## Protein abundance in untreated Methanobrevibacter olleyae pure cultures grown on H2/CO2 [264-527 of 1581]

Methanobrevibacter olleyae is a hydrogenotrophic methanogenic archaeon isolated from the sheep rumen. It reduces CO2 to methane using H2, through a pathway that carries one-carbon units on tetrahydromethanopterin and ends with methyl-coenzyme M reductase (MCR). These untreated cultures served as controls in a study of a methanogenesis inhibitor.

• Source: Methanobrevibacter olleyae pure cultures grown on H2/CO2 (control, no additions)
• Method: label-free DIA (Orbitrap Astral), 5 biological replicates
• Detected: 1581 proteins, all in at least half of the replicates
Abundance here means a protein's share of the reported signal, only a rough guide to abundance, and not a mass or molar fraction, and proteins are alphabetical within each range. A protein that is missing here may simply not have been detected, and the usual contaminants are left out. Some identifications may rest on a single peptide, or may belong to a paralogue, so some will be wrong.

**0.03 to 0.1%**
• apgM (2,3-bisphosphoglycerate-independent phosphoglycerate mutase)
• argB (Acetylglutamate kinase)
• argG (Argininosuccinate synthase)
• asd (Aspartate-semialdehyde dehydrogenase)
• aspS (Aspartate--tRNA(Asp/Asn) ligase)
• atpC (A-type ATP synthase subunit C)
• cofC (2-phospho-L-lactate guanylyltransferase)
• cofE (Coenzyme F420:L-glutamate ligase)
• dadD (5'-deoxyadenosine deaminase)
• dapB (4-hydroxy-tetrahydrodipicolinate reductase)
• dapF (Diaminopimelate epimerase)
• dapL (LL-diaminopimelate aminotransferase)
• dcd (dCTP deaminase, dUMP-forming)
• dnaJ (Chaperone protein DnaJ)
• E7Z75_00115 (Uncharacterized protein)
• E7Z75_00730 (Sir2 silent information regulator family NAD-dependent deacetylase)
• E7Z75_01600 (Dinitrogenase iron-molybdenum cofactor biosynthesis protein)
• E7Z75_01925 (NADH-quinone oxidoreductase subunit D domain-containing protein)
• E7Z75_02040 (Ldh family oxidoreductase)
• E7Z75_02190 (Glutathione peroxidase)
• E7Z75_04085 (TrkA family potassium uptake protein)
• E7Z75_05305 (Formate dehydrogenase subunit alpha)
• E7Z75_06980 (Uncharacterized protein)
• E7Z75_09655 (Holliday junction resolvase Hjc)
• E7Z75_10275 (Uncharacterized protein)
• eif2a (Translation initiation factor 2 subunit alpha)
• fdhD (Sulfur carrier protein FdhD)
• fni (Isopentenyl-diphosphate delta-isomerase)
• gltX (Glutamate--tRNA ligase)
• glyA (Serine hydroxymethyltransferase)
• guaAA (GMP synthase [glutamine-hydrolyzing] subunit A)
• hisA (1-(5-phosphoribosyl)-5-[(5-phosphoribosylamino)methylideneamino] imidazole-4-carboxamide isomerase)
• hisF (Imidazole glycerol phosphate synthase subunit HisF)
• hpt (Hypoxanthine/guanine phosphoribosyltransferase)
• ileS (Isoleucine--tRNA ligase)
• lysA (Diaminopimelate decarboxylase)
• lysS (Lysine--tRNA ligase)
• mat (S-adenosylmethionine synthase)
• mfnB ((5-formylfuran-3-yl)methyl phosphate synthase)
• moaA (Probable GTP 3',8-cyclase)
• moaC (Probable cyclic pyranopterin monophosphate synthase)
• mptA (GTP cyclohydrolase MptA)
• mtrD (Tetrahydromethanopterin S-methyltransferase subunit D)
• mtrE (Tetrahydromethanopterin S-methyltransferase subunit E)
• mtrF (Tetrahydromethanopterin S-methyltransferase subunit F)
• mtrG (Tetrahydromethanopterin S-methyltransferase subunit G)
• nadX (L-aspartate dehydrogenase)
• ndk (Nucleoside diphosphate kinase)
• nth (Endonuclease III)
• pan (Proteasome-activating nucleotidase)
• pgk (Phosphoglycerate kinase)
• prs (Ribose-phosphate pyrophosphokinase)
• purC (Phosphoribosylaminoimidazole-succinocarboxamide synthase)
• purD (Phosphoribosylamine--glycine ligase)
• purE (N5-carboxyaminoimidazole ribonucleotide mutase)
• purF (Amidophosphoribosyltransferase)
• purM (Phosphoribosylformylglycinamidine cyclo-ligase)
• purO (IMP cyclohydrolase)
• pyrC (Dihydroorotase)
• pyrI (Aspartate carbamoyltransferase regulatory chain)
• radA (DNA repair and recombination protein RadA)
• rfcS (Replication factor C small subunit)
• ribB (3,4-dihydroxy-2-butanone 4-phosphate synthase)
• rpiA (Ribose-5-phosphate isomerase A)
• rpl10e (Large ribosomal subunit protein uL16)
• rpl13 (Large ribosomal subunit protein uL13)
• rpl15 (Large ribosomal subunit protein uL15)
• rpl2 (Large ribosomal subunit protein uL2)
• rpl21e (Large ribosomal subunit protein eL21)
• rpl22 (Large ribosomal subunit protein uL22)
• rpl3 (Large ribosomal subunit protein uL3)
• rpl34e (Large ribosomal subunit protein eL34)
• rpl37ae (Large ribosomal subunit protein eL43)
• rpl40e (Large ribosomal subunit protein eL40)
• rpl5 (Large ribosomal subunit protein uL5)
• rpo1C (DNA-directed RNA polymerase subunit Rpo1C)
• rpo1N (DNA-directed RNA polymerase subunit Rpo1N)
• rpo3 (DNA-directed RNA polymerase subunit Rpo3)
• rps11 (Small ribosomal subunit protein uS11)
• rps4 (Small ribosomal subunit protein uS4)
• rps4e (Small ribosomal subunit protein eS4)
• rps6e (Small ribosomal subunit protein eS6)
• rps8 (Small ribosomal subunit protein uS8)
• rps9 (Small ribosomal subunit protein uS9)
• rrp4 (Exosome complex component Rrp4)
• SAMN02910297_00004 (Hydrogenase expression/formation protein HypD)
• SAMN02910297_00043 (Fe-S cluster assembly ATP-binding protein)
• SAMN02910297_00044 (PRC-barrel domain-containing protein)
• SAMN02910297_00059 (Methyl-coenzyme M reductase D subunit McrD)
• SAMN02910297_00076 (Segregation and condensation protein B)
• SAMN02910297_00083 (Uncharacterized protein, MTH1187 family)
• SAMN02910297_00084 (Aminotransferase DegT/DnrJ/EryC1/StrS family)
• SAMN02910297_00089 (DUF2120 domain-containing protein)
• SAMN02910297_00095 (L-2-hydroxycarboxylate dehydrogenase (NAD+))
• SAMN02910297_00107 (CBS domain-containing protein)
• SAMN02910297_00119 (Energy-converting hydrogenase B subunit K)
• SAMN02910297_00139 (Acetyltransferase (Isoleucine patch superfamily))
• SAMN02910297_00149 (Nicotianamine synthase protein)
• SAMN02910297_00158 (Methanogeneis marker protein 5)
• SAMN02910297_00174 (Uncharacterized protein)
• SAMN02910297_00181 (Zinc-ribbon domain-containing protein)
• SAMN02910297_00182 (Uncharacterized protein)
• SAMN02910297_00218 (2-oxoglutarate ferredoxin oxidoreductase subunit delta)
• SAMN02910297_00245 (DNA-binding transcriptional regulator, FrmR family)
• SAMN02910297_00248 (RNA-binding protein)
• SAMN02910297_00252 (Effector-binding domain-containing protein)
• SAMN02910297_00278 (Methyltransferase domain-containing protein)
• SAMN02910297_00291 (Hydrogenase accessory protein HypB)
• SAMN02910297_00298 (DUF1890 domain-containing protein)
• SAMN02910297_00335 (Uncharacterized protein)
• SAMN02910297_00337 (DUF1858 domain-containing protein)
• SAMN02910297_00351 (Molybdate ABC transporter substrate-binding protein ModA)
• SAMN02910297_00355 (Transcriptional regulator)
• SAMN02910297_00362 (ORC1-type DNA replication protein)
• SAMN02910297_00392 (Cupin 2 domain-containing protein)
• SAMN02910297_00401 (S-inosyl-L-homocysteine hydrolase)
• SAMN02910297_00405 (Glutamine synthetase)
• SAMN02910297_00414 (Formylmethanofuran dehydrogenase, subunit B)
• SAMN02910297_00415 (Formylmethanofuran dehydrogenase, subunit D)
• SAMN02910297_00431 (Formylmethanofuran dehydrogenase subunit E)
• SAMN02910297_00439 (Chromosome partition protein Smc)
• SAMN02910297_00451 (Transcriptional regulator)
• SAMN02910297_00463 (Adhesin-like protein)
• SAMN02910297_00473 (ACT domain-containing protein)
• SAMN02910297_00475 (phosphoglycerate mutase (2,3-diphosphoglycerate-independent))
• SAMN02910297_00486 (Uncharacterized protein)
• SAMN02910297_00507 (NurA 5'-3' nuclease)
• SAMN02910297_00514 (Uncharacterized protein)
• SAMN02910297_00515 (Uncharacterized protein)
• SAMN02910297_00535 (TrkA domain-containing protein)
• SAMN02910297_00539 (Fuculose 1-phosphate aldolase FucA)
• SAMN02910297_00566 (Glyoxylase, beta-lactamase superfamily II)
• SAMN02910297_00575 (Fumarate reductase (CoM/CoB) subunit A)
• SAMN02910297_00582 (Methanogeneis marker protein 11)
• SAMN02910297_00619 (Uncharacterized protein)
• SAMN02910297_00624 (DUF2124 domain-containing protein)
• SAMN02910297_00631 (Fumarate reductase (CoM/CoB) subunit B)
• SAMN02910297_00647 (Uncharacterized conserved protein, NAD-dependent epimerase/dehydratase family)
• SAMN02910297_00665 (HEAT repeat-containing protein)
• SAMN02910297_00674 (Uncharacterized protein)
• SAMN02910297_00679 (Uncharacterized protein)
• SAMN02910297_00700 (Uncharacterized protein)
• SAMN02910297_00703 (Digeranylgeranylglycerophospholipid reductase)
• SAMN02910297_00721 (Uncharacterized protein)
• SAMN02910297_00722 (Uncharacterized protein)
• SAMN02910297_00723 (DUF356 domain-containing protein)
• SAMN02910297_00739 (AAA domain-containing protein, putative AbiEii toxin, Type IV TA system)
• SAMN02910297_00775 (NitT/TauT family transport system substrate-binding protein)
• SAMN02910297_00794 (Bifunctional short chain isoprenyl diphosphate synthase IdsA)
• SAMN02910297_00814 (Short C-terminal domain-containing protein)
• SAMN02910297_00818 (Predicted Fe-Mo cluster-binding protein, NifX family)
• SAMN02910297_00823 (Nitroreductase)
• SAMN02910297_00829 (Hydrogenase assembly chaperone HypC)
• SAMN02910297_00834 (ACT domain-containing protein)
• SAMN02910297_00837 (Pyruvate kinase C-terminal domain-containing protein)
• SAMN02910297_00857 (DUF357 domain-containing protein)
• SAMN02910297_00861 (Aminotransferase)
• SAMN02910297_00895 (Nitroreductase)
• SAMN02910297_00908 (D-3-phosphoglycerate dehydrogenase)
• SAMN02910297_00925 (Riboflavin synthase)
• SAMN02910297_00947 (Deoxyhypusine synthase)
• SAMN02910297_00948 (Transcriptional regulator with CBS domains)
• SAMN02910297_00949 (ATP phosphoribosyltransferase)
• SAMN02910297_00968 (Heavy metal translocating P-type ATPase)
• SAMN02910297_01010 (choloylglycine hydrolase)
• SAMN02910297_01029 (4Fe-4S dicluster domain)
• SAMN02910297_01042 (Phosphoribosylformimino-5-aminoimidazole carboxamide ribotide isomerase)
• SAMN02910297_01050 (Translation-associated GTPase)
• SAMN02910297_01059 (Alpha/beta family hydrolase)
• SAMN02910297_01086 (Adenylosuccinate lyase)
• SAMN02910297_01092 (Putative nickel-responsive regulator)
• SAMN02910297_01101 (Uncharacterized protein)
• SAMN02910297_01133 (Cobalamin biosynthesis protein CbiX)
• SAMN02910297_01134 (CMP/dCMP deaminase)
• SAMN02910297_01147 (Anhydromevalonate phosphate decarboxylase)
• SAMN02910297_01167 (Purine nucleoside phosphorylase)
• SAMN02910297_01218 (CBS domain-containing protein)
• SAMN02910297_01251 (Adhesin-like protein)
• SAMN02910297_01305 (Cysteine synthase A)
• SAMN02910297_01324 (Molybdate transport system regulatory protein)
• SAMN02910297_01338 (MarR family transcriptional regulator)
• SAMN02910297_01351 (Large ribosomal subunit protein eL32)
• SAMN02910297_01375 (Uncharacterized protein)
• SAMN02910297_01392 (Thymidylate synthase)
• SAMN02910297_01403 (Acetolactate synthase small subunit)
• SAMN02910297_01404 (Acetolactate synthase)
• SAMN02910297_01407 (Ornithine carbamoyltransferase)
• SAMN02910297_01435 (DNA-binding transcriptional regulator, MarR family)
• SAMN02910297_01439 (Archaeal glutamate synthase [NADPH])
• SAMN02910297_01480 (Putative arsenical pump-driving ATPase)
• SAMN02910297_01492 (Coenzyme F420 hydrogenase subunit beta)
• SAMN02910297_01494 (Adhesin-like protein)
• SAMN02910297_01564 (Uncharacterized membrane protein)
• SAMN02910297_01570 (UPF0200 protein SAMN02910297_01570)
• SAMN02910297_01590 (Nucleotide-binding universal stress protein, UspA family)
• SAMN02910297_01598 (Nicotinamide-nucleotide adenylyltransferase)
• SAMN02910297_01611 (Thermosome)
• SAMN02910297_01640 (DUF2121 domain-containing protein)
• SAMN02910297_01643 (Delta-aminolevulinic acid dehydratase)
• SAMN02910297_01673 (8-oxo-dGTP diphosphatase)
• SAMN02910297_01674 (Uncharacterized conserved protein, contains DUF4213 and DUF364 domains)
• SAMN02910297_01688 (Transcription factor S)
• SAMN02910297_01706 (NADPH-dependent F420 reductase NpdG)
• SAMN02910297_01713 (Multimeric flavodoxin WrbA)
• SAMN02910297_01769 (Coenzyme F390 synthetase FtsA)
• SAMN02910297_01783 (CRISPR system Cms endoribonuclease Csm3)
• SAMN02910297_01809 (MarR family transcriptional regulator)
• SAMN02910297_01836 (uroporphyrinogen-III C-methyltransferase)
• thiC (Phosphomethylpyrimidine synthase)
• thiE (Thiamine-phosphate synthase)
• thrS (Threonine--tRNA ligase)
• trpS (Tryptophan--tRNA ligase)
• tyrS (Tyrosine--tRNA ligase)
• ychF (Redox-regulated ATPase YchF)
• YLM1_0059 (phosphoserine phosphatase)
• YLM1_0063 (dolichyl-phosphooligosaccharide-protein glycotransferase)
• YLM1_0094 (Adhesin-like protein)
• YLM1_0171 (Adhesin-like protein)
• YLM1_0223 (Dihydropteroate synthase-related protein)
• YLM1_0275 (Nicotinate-nucleotide pyrophosphorylase [carboxylating])
• YLM1_0303 (Universal stress protein UspA)
• YLM1_0387 (CRISPR-associated protein Csh1)
• YLM1_0388 (CRISPR-associated protein CT1132 family)
• YLM1_0419 (Adhesin-like protein with transglutaminase and PMBR domains)
• YLM1_0434 (Pyruvate carboxylase subunit A PycA)
• YLM1_0497 (Uncharacterized protein)
• YLM1_0500 (Uncharacterized protein)
• YLM1_0598 (Orotidine 5'-phosphate decarboxylase)
• YLM1_0722 (Asp-tRNA(Asn)/Glu-tRNA(Gln) amidotransferase subunit C GatC)
• YLM1_0728 (DZANK-type domain-containing protein)
• YLM1_0763 (ATPase)
• YLM1_0775 (3-hydroxy-3-methylglutaryl coenzyme A reductase)
• YLM1_0827 (Energy-coupling factor transport system substrate-specific component)
• YLM1_0886 (Staphylococcal nuclease domain-containing protein)
• YLM1_1091 (Peptide/nickel ABC transporter substrate-binding protein)
• YLM1_1140 (Aspartokinase)
• YLM1_1420 (Uncharacterized protein)
• YLM1_1467 (Potassium uptake protein TrkA family)
• YLM1_1791 (Adhesin-like protein)

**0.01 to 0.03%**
• aroB' (3-dehydroquinate synthase)
• cofG (7,8-didemethyl-8-hydroxy-5-deazariboflavin synthase)
• dnaG (DNA primase DnaG)
• E7Z75_02065 (Digeranylgeranylglycerophospholipid reductase)
• E7Z75_08425 (Formate dehydrogenase subunit alpha)
• E7Z75_09505 (Uncharacterized protein)
• ftsY (Signal recognition particle receptor FtsY)
• gatB (Aspartyl/glutamyl-tRNA(Asn/Gln) amidotransferase subunit B)
• pyrE (Orotate phosphoribosyltransferase)
• rpl19e (Large ribosomal subunit protein eL19)
• rpl37e (Large ribosomal subunit protein eL37)
• rps19p (Small ribosomal subunit protein uS19)
• SAMN02910297_00140 (Glutamate dehydrogenase)
• SAMN02910297_00169 (Sporulation protein YlmC, PRC-barrel domain family)
• SAMN02910297_00494 (Uncharacterized protein)
• SAMN02910297_00649 (ZPR1 zinc-finger domain-containing protein)
• SAMN02910297_00743 (Helix-turn-helix domain-containing protein)
• SAMN02910297_00749 (Multimeric flavodoxin WrbA)
• SAMN02910297_01062 (Pyridoxamine 5'-phosphate oxidase family protein)
• SAMN02910297_01095 (HEAT repeat-containing protein)
• SAMN02910297_01217 (NAD-dependent epimerase/dehydratase)
• SAMN02910297_01277 (Ornithine cyclodeaminase)
• SAMN02910297_01431 (DUF2096 domain-containing protein)
• YLM1_0469 (Uncharacterized protein)
• YLM1_1785 (Cell wall biosynthesis protein Mur ligase family)